Sus scrofa MAP1LC3B (Microtubule associated protein 1 light chain 3 beta)

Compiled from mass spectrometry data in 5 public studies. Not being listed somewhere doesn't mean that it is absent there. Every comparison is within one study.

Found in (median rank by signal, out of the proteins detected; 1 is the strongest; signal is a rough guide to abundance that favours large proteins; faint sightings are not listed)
cerebral cortex — no. 390 of 4600 (1 study)
caudate nucleus — no. 460 of 5100 (1 study)
pancreatic ductal organoids — no. 3100 of 8300 (1 study)
heart left ventricle — no. 2200 of 3500 (1 study)
left atrium — no. 2700 of 5200 (1 study)
right atrium — no. 3300 of 5200 (1 study)
pituitary gland — no. 3800 of 6400 (1 study)